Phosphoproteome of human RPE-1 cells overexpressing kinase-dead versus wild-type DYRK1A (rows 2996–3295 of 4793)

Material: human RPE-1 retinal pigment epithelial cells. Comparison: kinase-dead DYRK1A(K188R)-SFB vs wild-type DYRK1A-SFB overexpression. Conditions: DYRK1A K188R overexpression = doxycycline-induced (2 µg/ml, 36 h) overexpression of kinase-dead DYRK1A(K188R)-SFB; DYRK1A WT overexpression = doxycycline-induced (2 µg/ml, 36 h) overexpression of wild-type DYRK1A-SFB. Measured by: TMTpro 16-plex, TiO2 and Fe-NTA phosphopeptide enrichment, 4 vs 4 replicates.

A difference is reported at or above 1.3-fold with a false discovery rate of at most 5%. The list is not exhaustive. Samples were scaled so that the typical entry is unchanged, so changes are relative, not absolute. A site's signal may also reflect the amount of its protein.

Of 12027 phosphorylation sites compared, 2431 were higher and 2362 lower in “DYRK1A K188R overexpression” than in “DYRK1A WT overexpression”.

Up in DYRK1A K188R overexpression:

| Gene | Site | Accession | Factor | Consistent replicates |
| --- | --- | --- | --- | --- |
| ZSCAN21 | Y37 | Q9Y5A6 | 1.7-fold | 4/4 |
| ARHGEF26 | S124 | Q96DR7 | 1.7-fold | 4/4 |
| MDC1 | T652 | Q14676 | 1.7-fold | 4/4 |
| DYNC1LI2 | S194 | O43237 | 1.7-fold | 4/4 |
| SRRM2 | T1434 | Q9UQ35 | 1.7-fold | 4/4 |
| MIA2 | S745 | Q96PC5 | 1.7-fold | 4/4 |
| MECOM | S624 | Q03112 | 1.7-fold | 4/4 |
| DPYSL3 | S568 | Q14195 | 1.7-fold | 4/4 |
| SHTN1 | S506 | A0MZ66 | 1.7-fold | 4/4 |
| NUSAP1 | S135 | Q9BXS6 | 1.7-fold | 4/4 |
| RBMXL3 | S58 | Q8N7X1 | 1.7-fold | 4/4 |
| SRSF6 | S119 | Q13247 | 1.7-fold | 4/4 |
| MAST4 | S1370 | O15021 | 1.7-fold | 4/4 |
| FRYL | S1957 | O94915 | 1.7-fold | 4/4 |
| SPIRE1 | S387 | Q08AE8 | 1.7-fold | 4/4 |
| STAU2 | S220 | G5EA18 | 1.7-fold | 4/4 |
| NCOR1 | S1379 | A0A088AWL3 | 1.7-fold | 4/4 |
| CDS2 | T51 | O95674 | 1.7-fold | 4/4 |
| CBX5 | S14 | P45973 | 1.7-fold | 4/4 |
| EIF4B | S425 | P23588 | 1.7-fold | 4/4 |
| ASXL2 | S224 | Q76L83 | 1.7-fold | 4/4 |
| HNRNPA2B1 | S236 | P22626 | 1.7-fold | 4/4 |
| FAM118A | T351 | Q9NWS6 | 1.7-fold | 4/4 |
| HMGA1 | S102 and/or S103 | P17096 | 1.7-fold | 4/4 |
| GRN | S435 | P28799 | 1.7-fold | 4/4 |
| ZC3H18 | T796 | Q86VM9 | 1.7-fold | 4/4 |
| MAP1B | T1963 | P46821 | 1.7-fold | 4/4 |
| PIK3R4 | S925 | Q99570 | 1.7-fold | 4/4 |
| BCAS3 | S570 | Q9H6U6 | 1.7-fold | 4/4 |
| TBC1D22B | S141 | Q9NU19 | 1.7-fold | 4/4 |
| PHF3 | S1133 | Q92576 | 1.7-fold | 4/4 |
| UBAP2 | T657 | Q5T6F2 | 1.7-fold | 4/4 |
| H1-4 | T4 | P10412 | 1.7-fold | 4/4 |
| NSUN2 | S456 | Q08J23 | 1.7-fold | 4/4 |
| VIM | T458 | P08670 | 1.7-fold | 4/4 |
| SIPA1L1 | S1270 | O43166 | 1.7-fold | 4/4 |
| LTV1 | S17 | Q96GA3 | 1.7-fold | 4/4 |
| PAK1 | S220 | Q13153 | 1.7-fold | 4/4 |
| HAUS6 | S552 | Q7Z4H7 | 1.7-fold | 4/4 |
| NCAPG | S973 and/or S975 | Q9BPX3 | 1.7-fold | 4/4 |
| MLF2 | S238 | Q15773 | 1.7-fold | 4/4 |
| MKI67 | S2105 | P46013 | 1.7-fold | 4/4 |
| ZNF414 | S296 | Q96IQ9 | 1.7-fold | 4/4 |
| CAST | T410 | P20810 | 1.7-fold | 4/4 |
| XIAP | S427 | P98170 | 1.7-fold | 4/4 |
| WDR62 | S33 | O43379 | 1.7-fold | 4/4 |
| SRRM1 | S10 | Q8IYB3 | 1.7-fold | 4/4 |
| MAP7D1 | S313 | Q3KQU3 | 1.7-fold | 4/4 |
| PATL1 | S179 | Q86TB9 | 1.7-fold | 4/4 |
| HN1L | S81 | H3BU16 | 1.7-fold | 4/4 |
| PNN | S66 | Q9H307 | 1.7-fold | 4/4 |
| THOC5 | T328 | Q13769 | 1.7-fold | 4/4 |
| LRWD1 | S251 | Q9UFC0 | 1.7-fold | 4/4 |
| THRAP3 | S698 | Q9Y2W1 | 1.7-fold | 4/4 |
| FAM104A | S21 | J3KT76 | 1.7-fold | 4/4 |
| AHNAK | S5542 | Q09666 | 1.7-fold | 4/4 |
| PHLPP1 | S118 | O60346 | 1.7-fold | 4/4 |
| MYEF2 | S431 | Q9P2K5 | 1.7-fold | 4/4 |
| BBLN | S82 | Q9BUW7 | 1.7-fold | 4/4 |
| RBMX | S189 | P38159 | 1.7-fold | 4/4 |
| VIM | S459 | P08670 | 1.7-fold | 4/4 |
| RAVER1 | T463 | Q8IY67 | 1.7-fold | 4/4 |
| NIPBL | S318 | Q6KC79 | 1.7-fold | 4/4 |
| PABPC1 | S342 | P11940 | 1.7-fold | 4/4 |
| KPNA6 | S6 | O60684 | 1.7-fold | 4/4 |
| NUP153 | T202 | P49790 | 1.7-fold | 4/4 |
| MAP1B | S1779 | P46821 | 1.7-fold | 4/4 |
| AHNAK | S3411 | Q09666 | 1.7-fold | 4/4 |
| MARCKS | S145 | P29966 | 1.7-fold | 4/4 |
| MLLT4 | S1756 | A8MQ02 | 1.7-fold | 4/4 |
| BCL9L | S118 | Q86UU0 | 1.7-fold | 4/4 |
| WASHC2C | S498 | Q9Y4E1 | 1.7-fold | 4/4 |
| SLCO4A1 | S43 | Q96BD0 | 1.7-fold | 4/4 |
| SPAG9 | S109 | O60271 | 1.7-fold | 4/4 |
| SPAG9 | T217 | O60271 | 1.7-fold | 4/4 |
| AHNAK | S5031 | Q09666 | 1.7-fold | 4/4 |
| ZBTB40 | S728 | Q9NUA8 | 1.7-fold | 4/4 |
| ERC1 | S21 | Q8IUD2 | 1.7-fold | 4/4 |
| KPNA2 | S55 | P52292 | 1.7-fold | 4/4 |
| SMARCAL1 | S129 | Q9NZC9 | 1.7-fold | 4/4 |
| FOXO3 | S284 | O43524 | 1.7-fold | 4/4 |
| CBX3 | S93 | Q13185 | 1.7-fold | 4/4 |
| PRDM8 | S375 | Q9NQV8 | 1.7-fold | 4/4 |
| PPP1R12A | S507 | O14974 | 1.7-fold | 4/4 |
| TMPO | S158 | P42167 | 1.7-fold | 4/4 |
| LMO7 | T1048 | Q8WWI1 | 1.7-fold | 4/4 |
| UBAP2L | S470 | Q14157 | 1.7-fold | 4/4 |
| BOD1L1 | S2501 | Q8NFC6 | 1.7-fold | 4/4 |
| CCN1 | S188 | O00622 | 1.7-fold | 4/4 |
| CEP131 | S76 | Q9UPN4 | 1.7-fold | 4/4 |
| GGA3 | T537 | Q9NZ52 | 1.7-fold | 4/4 |
| PCM1 | S1231 | Q15154 | 1.7-fold | 4/4 |
| RBMX2 | S314 | Q9Y388 | 1.7-fold | 4/4 |
| SUZ12 | S541 | Q15022 | 1.7-fold | 4/4 |
| TIAM2 | S767 | Q8IVF5 | 1.7-fold | 4/4 |
| CCDC18 | S1353 | Q5T9S5 | 1.7-fold | 4/4 |
| HIVEP2 | S619 | P31629 | 1.7-fold | 4/4 |
| TDRD3 | S445 | Q9H7E2 | 1.7-fold | 4/4 |
| TJP2 | S450 | Q9UDY2 | 1.7-fold | 4/4 |
| PHLDB1 | S334 | Q86UU1 | 1.7-fold | 4/4 |
| TAF3 | S297 | Q5VWG9 | 1.6-fold | 4/4 |
| NFRKB | S298 | Q6P4R8 | 1.6-fold | 4/4 |
| CCDC117 | S53 | Q8IWD4 | 1.6-fold | 4/4 |
| RFC1 | T110 | P35251 | 1.6-fold | 4/4 |
| TMPO | S385 | P42167 | 1.6-fold | 4/4 |
| ZC3H13 | S1364 | Q5T200 | 1.6-fold | 4/4 |
| VIM | Y117 | P08670 | 1.6-fold | 4/4 |
| ADD2 | S592 | P35612 | 1.6-fold | 4/4 |
| RUNX1 | T14 | Q01196 | 1.6-fold | 4/4 |
| TBC1D22A | S132 | Q8WUA7 | 1.6-fold | 4/4 |
| DMTN | S333 | Q08495 | 1.6-fold | 4/4 |
| ARFGAP2 | S368 | Q8N6H7 | 1.6-fold | 4/4 |
| MPRIP | S326 | Q6WCQ1 | 1.6-fold | 4/4 |
| KLF2 | S248 | Q9Y5W3 | 1.6-fold | 4/4 |
| SIK3 | S626 | Q9Y2K2 | 1.6-fold | 4/4 |
| SCRIB | S1485 | A0A0G2JMS7 | 1.6-fold | 4/4 |
| CLIP1 | T182 | P30622 | 1.6-fold | 4/4 |
| GON4L | S1255 | Q3T8J9 | 1.6-fold | 4/4 |
| NELFA | S233 | Q9H3P2 | 1.6-fold | 4/4 |
| AHNAK | S5863 | Q09666 | 1.6-fold | 4/4 |
| NCOA5 | S151 | Q9HCD5 | 1.6-fold | 4/4 |
| AHNAK | T4100 | Q09666 | 1.6-fold | 4/4 |
| SYNM | S1435 | O15061 | 1.6-fold | 4/4 |
| PNN | S68 | Q9H307 | 1.6-fold | 4/4 |
| IRF2BP1 | S66 | Q8IU81 | 1.6-fold | 4/4 |
| GLI2 | S234 | P10070 | 1.6-fold | 4/4 |
| AJUBA | S230 | Q96IF1 | 1.6-fold | 4/4 |
| HNRNPAB | S242 | Q99729 | 1.6-fold | 4/4 |
| NEK4 | S661 | P51957 | 1.6-fold | 4/4 |
| RBM14 | S256 | Q96PK6 | 1.6-fold | 4/4 |
| NKAP | S157 | Q8N5F7 | 1.6-fold | 4/4 |
| ZC3H14 | S343 | Q6PJT7 | 1.6-fold | 4/4 |
| OSBPL3 | S262 | Q9H4L5 | 1.6-fold | 4/4 |
| PLCB3 | T925 | Q01970 | 1.6-fold | 4/4 |
| TNKS1BP1 | S1297 | Q9C0C2 | 1.6-fold | 4/4 |
| JUND | S100 | P17535 | 1.6-fold | 4/4 |
| LASP1 | T104 | Q14847 | 1.6-fold | 4/4 |
| AAMDC | S46 | Q9H7C9 | 1.6-fold | 4/4 |
| NOL8 | S660 | Q76FK4 | 1.6-fold | 4/4 |
| SHROOM1 | S188 | Q2M3G4 | 1.6-fold | 4/4 |
| RBM14 | S623 | Q96PK6 | 1.6-fold | 4/4 |
| PDE4DIP | S806 | A0A087WVF8 | 1.6-fold | 4/4 |
| YAP1 | S289 | P46937 | 1.6-fold | 4/4 |
| TASOR | S694 | Q9UK61 | 1.6-fold | 4/4 |
| ZEB1 | S679 | P37275 | 1.6-fold | 4/4 |
| BUD13 | S248 | Q9BRD0 | 1.6-fold | 4/4 |
| DBNL | S283 | Q9UJU6 | 1.6-fold | 4/4 |
| TRMT1L | T677 | Q7Z2T5 | 1.6-fold | 4/4 |
| LMNA | T409 | P02545 | 1.6-fold | 4/4 |
| API5 | S464 | Q9BZZ5 | 1.6-fold | 4/4 |

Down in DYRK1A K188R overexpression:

| Gene name | Residue | Accession | Factor | Consistent replicates |
| --- | --- | --- | --- | --- |
| GOLGA4 | S71 | Q13439 | 1.6-fold | 4/4 |
| NEXN | S357 | Q0ZGT2 | 1.6-fold | 4/4 |
| NPM1 | S125 | P06748 | 1.6-fold | 4/4 |
| FTSJ3 | T573 | Q8IY81 | 1.6-fold | 4/4 |
| C1QA | S76 | P02745 | 1.6-fold | 4/4 |
| LATS1 | T246 | O95835 | 1.6-fold | 4/4 |
| PRKCI | T412 | P41743 | 1.6-fold | 4/4 |
| ACSS2 | S30 | Q9NR19 | 1.6-fold | 4/4 |
| OSTM1 | S325 | Q86WC4 | 1.6-fold | 4/4 |
| PRPF31 | T455 | Q8WWY3 | 1.6-fold | 4/4 |
| ZHX3 | S680 | Q9H4I2 | 1.6-fold | 4/4 |
| TP53BP1 | S265 | Q12888 | 1.6-fold | 4/4 |
| RFFL | S232 | Q8WZ73 | 1.6-fold | 4/4 |
| PPP6R2 | S771 | O75170 | 1.6-fold | 4/4 |
| CBARP | S396 | Q8N350 | 1.6-fold | 4/4 |
| PKP2 | S135 | Q99959 | 1.6-fold | 4/4 |
| MSANTD2 | S48 | Q6P1R3 | 1.6-fold | 4/4 |
| PHLDB2 | S204 | Q86SQ0 | 1.6-fold | 4/4 |
| MBD1 | S399 | Q9UIS9 | 1.6-fold | 4/4 |
| TOR1AIP1 | T220 | Q5JTV8 | 1.6-fold | 4/4 |
| SYNJ1 | S1565 | O43426 | 1.6-fold | 4/4 |
| ETV6 | S22 | P41212 | 1.6-fold | 4/4 |
| CDC42BPA | S1545 | Q5VT25 | 1.6-fold | 4/4 |
| SRRM2 | S1582 | Q9UQ35 | 1.6-fold | 4/4 |
| EFNB3 | S268 | Q15768 | 1.6-fold | 4/4 |
| C2CD2L | S411 | O14523 | 1.6-fold | 4/4 |
| LMNA | S636 | P02545 | 1.6-fold | 4/4 |
| AHDC1 | T1401 | Q5TGY3 | 1.6-fold | 4/4 |
| TLE4 | S292 | Q04727 | 1.6-fold | 4/4 |
| GYS1 | S641 | P13807 | 1.6-fold | 4/4 |
| METTL3 | S43 | Q86U44 | 1.6-fold | 4/4 |
| RAB7A | S72 | P51149 | 1.6-fold | 4/4 |
| SPECC1L | S384 and/or S385 | Q69YQ0 | 1.6-fold | 4/4 |
| KXD1 | S166 | Q9BQD3 | 1.6-fold | 4/4 |
| ATXN2L | S684 | Q8WWM7 | 1.6-fold | 4/4 |
| FKBP15 | S311 | Q5T1M5 | 1.6-fold | 4/4 |
| FMN2 | S499 | Q9NZ56 | 1.6-fold | 4/4 |
| AHNAK2 | S842 | Q8IVF2 | 1.6-fold | 4/4 |
| CRIM1 | Y1019 | Q9NZV1 | 1.6-fold | 4/4 |
| UBAP2L | Y602 | Q14157 | 1.6-fold | 4/4 |
| PTDSS1 | S417 | P48651 | 1.6-fold | 4/4 |
| MYO18A | S92 | A0A1B0GV45 | 1.6-fold | 4/4 |
| SLC23A2 | S78 | Q9UGH3 | 1.6-fold | 4/4 |
| FNDC3B | S238 | Q53EP0 | 1.6-fold | 4/4 |
| GGT7 | S72 | Q9UJ14 | 1.6-fold | 4/4 |
| PLEC | S4382 | Q15149 | 1.6-fold | 4/4 |
| PARD3B | S1009 | A0A087WZG6 | 1.6-fold | 4/4 |
| KDM2B | T472 | Q8NHM5 | 1.6-fold | 4/4 |
| TNKS1BP1 | S1533 | Q9C0C2 | 1.6-fold | 4/4 |
| NOL4L | S130 | Q96MY1 | 1.6-fold | 4/4 |
| G3BP1 | S230 | Q13283 | 1.6-fold | 4/4 |
| ZNF185 | S453 | O15231 | 1.5-fold | 4/4 |
| PFKM | S248 and/or T250 and/or T252 | P08237 | 1.5-fold | 4/4 |
| PELP1 | T745 | Q8IZL8 | 1.5-fold | 4/4 |
| SERINC1 | S351 | Q9NRX5 | 1.5-fold | 4/4 |
| NFIB | S265 | O00712 | 1.5-fold | 4/4 |
| BLTP1 | S3562 | Q2LD37 | 1.5-fold | 4/4 |
| RAB8B | T164 | Q92930 | 1.5-fold | 4/4 |
| SPTBN2 | S2171 | O15020 | 1.5-fold | 4/4 |
| SVIL | S63 | O95425 | 1.5-fold | 4/4 |
| IGF2BP3 | S184 | O00425 | 1.5-fold | 4/4 |
| C1orf21 | S95 | Q9H246 | 1.5-fold | 4/4 |
| MICAL3 | S1310 | Q7RTP6 | 1.5-fold | 4/4 |
| SVIL | T852 | O95425 | 1.5-fold | 4/4 |
| PPP1R10 | T315 | Q96QC0 | 1.5-fold | 4/4 |
| TMEM237 | S49 | Q96Q45 | 1.5-fold | 4/4 |
| FOXE1 | S308 | O00358 | 1.5-fold | 4/4 |
| ANKIB1 | S737 | Q9P2G1 | 1.5-fold | 4/4 |
| EIF5B | S135 | A0A087WUT6 | 1.5-fold | 4/4 |
| PERM1 | T447 | Q5SV97 | 1.5-fold | 4/4 |
| ABLIM3 | S504 | O94929 | 1.5-fold | 4/4 |
| AHDC1 | S1399 | Q5TGY3 | 1.5-fold | 4/4 |
| MXRA8 | S423 | Q9BRK3 | 1.5-fold | 4/4 |
| PHLDB1 | S501 | Q86UU1 | 1.5-fold | 4/4 |
| PPP1R18 | S195 | Q6NYC8 | 1.5-fold | 4/4 |
| RAB3GAP1 | S664 | Q15042 | 1.5-fold | 4/4 |
| SLC12A2 | T217 | P55011 | 1.5-fold | 4/4 |
| MFAP1 | T267 | P55081 | 1.5-fold | 4/4 |
| FNBP1L | S295 | Q5T0N5 | 1.5-fold | 4/4 |
| MACF1 | S280 | Q9UPN3 | 1.5-fold | 4/4 |
| TMEM94 | S225 | Q12767 | 1.5-fold | 4/4 |
| SYN1 | Y326 and/or T329 and/or S330 | P17600 | 1.5-fold | 4/4 |
| MICAL2 | S696 | O94851 | 1.5-fold | 4/4 |
| RAB12 | S106 | Q6IQ22 | 1.5-fold | 4/4 |
| PRKAB2 | S184 | O43741 | 1.5-fold | 4/4 |
| MAP4 | S928 | P27816 | 1.5-fold | 4/4 |
| DST | S2551 | Q03001 | 1.5-fold | 4/4 |
| NAV3 | T357 | Q8IVL0 | 1.5-fold | 4/4 |
| ARID1A | S696 | O14497 | 1.5-fold | 4/4 |
| AHNAK2 | S5395 | Q8IVF2 | 1.5-fold | 4/4 |
| PTPRM | S824 | P28827 | 1.5-fold | 4/4 |
| ZC3H13 | S1010 | Q5T200 | 1.5-fold | 4/4 |
| HYCC2 | S321 | Q8IXS8 | 1.5-fold | 4/4 |
| SRP72 | S524 | O76094 | 1.5-fold | 4/4 |
| REPS1 | S162 and/or S166 | Q96D71 | 1.5-fold | 4/4 |
| EIF2AK4 | T667 | Q9P2K8 | 1.5-fold | 4/4 |
| SRRM2 | S1124 | Q9UQ35 | 1.5-fold | 4/4 |
| SKIC2 | S256 | Q15477 | 1.5-fold | 4/4 |
| ZC3HAV1 | S494 | Q7Z2W4 | 1.5-fold | 4/4 |
| TNS1 | S1418 | Q9HBL0 | 1.5-fold | 4/4 |
| ZNF655 | S12 | Q8N720 | 1.5-fold | 4/4 |
| SGPP1 | S112 | Q9BX95 | 1.5-fold | 4/4 |
| SHANK2 | S963 | Q9UPX8 | 1.5-fold | 4/4 |
| FLNA | T1639 | P21333 | 1.5-fold | 4/4 |
| ZDHHC5 | S621 | Q9C0B5 | 1.5-fold | 4/4 |
| PELP1 | S743 | Q8IZL8 | 1.5-fold | 4/4 |
| DOCK7 | S900 | Q96N67 | 1.5-fold | 4/4 |
| CAMK2G | T287 | Q13555 | 1.5-fold | 4/4 |
| SLC4A7 | S84 | Q9Y6M7 | 1.5-fold | 4/4 |
| ERCC6 | S1142 | Q03468 | 1.5-fold | 4/4 |
| ZNF148 | S784 | Q9UQR1 | 1.5-fold | 4/4 |
| TLE3 | S203 | Q04726 | 1.5-fold | 4/4 |
| FMN2 | S482 | Q9NZ56 | 1.5-fold | 4/4 |
| RBM6 | S891 | P78332 | 1.5-fold | 4/4 |
| EXOC8 | S19 | Q8IYI6 | 1.5-fold | 4/4 |
| KCTD12 | S151 | Q96CX2 | 1.5-fold | 4/4 |
| ANKHD1-EIF4EBP3 | S617 | H7C0V5 | 1.5-fold | 4/4 |
| CHMP2A | S203 | O43633 | 1.5-fold | 4/4 |
| PCDH9 | S932 | Q9HC56 | 1.5-fold | 4/4 |
| WAPL | S221 | Q7Z5K2 | 1.5-fold | 4/4 |
| RERE | S53 and/or S56 | Q9P2R6 | 1.5-fold | 4/4 |
| EIF2S2 | T111 | P20042 | 1.5-fold | 4/4 |
| RRP8 | S104 | O43159 | 1.5-fold | 4/4 |
| APLP2 | Y750 | Q06481 | 1.5-fold | 4/4 |
| NEDD4L | T451 | Q96PU5 | 1.5-fold | 4/4 |
| CARD10 | T901 | Q9BWT7 | 1.5-fold | 4/4 |
| TNS1 | S1281 | Q9HBL0 | 1.5-fold | 4/4 |
| NUFIP2 | S692 | Q7Z417 | 1.5-fold | 4/4 |
| ARLN | S21 | Q8WVX3 | 1.5-fold | 4/4 |
| FHOD3 | S763 | Q2V2M9 | 1.5-fold | 4/4 |
| NFRKB | T499 | Q6P4R8 | 1.5-fold | 4/4 |
| STOML2 | T327 | Q9UJZ1 | 1.5-fold | 4/4 |
| SPRED1 | S238 | Q7Z699 | 1.5-fold | 4/4 |
| PPP1R13L | S187 | Q8WUF5 | 1.5-fold | 4/4 |
| PIEZO1 | S1646 | Q92508 | 1.5-fold | 4/4 |
| DDX21 | S13 | Q9NR30 | 1.5-fold | 4/4 |
| STK26 | S300 | Q9P289 | 1.5-fold | 4/4 |
| SSH2 | S487 | Q76I76 | 1.5-fold | 4/4 |
| LIMCH1 | S601 | Q9UPQ0 | 1.5-fold | 4/4 |
| RRAGC | S95 | Q9HB90 | 1.5-fold | 4/4 |
| YEATS2 | S575 | Q9ULM3 | 1.5-fold | 4/4 |
| INADL | T335 | A0A2R8Y549 | 1.5-fold | 4/4 |
| NFATC4 | T124 | Q14934 | 1.5-fold | 4/4 |
| VWA3A | T847 | A6NCI4 | 1.5-fold | 4/4 |
| ITPKC | T336 | Q96DU7 | 1.5-fold | 4/4 |
| ABCF1 | S292 | Q8NE71 | 1.5-fold | 4/4 |
| TNS1 | S746 | Q9HBL0 | 1.5-fold | 4/4 |
| TMEM233 | S7 | B4DJY2 | 1.5-fold | 4/4 |
| PDZD8 | S980 | Q8NEN9 | 1.5-fold | 4/4 |
| STX7 | T79 | O15400 | 1.5-fold | 4/4 |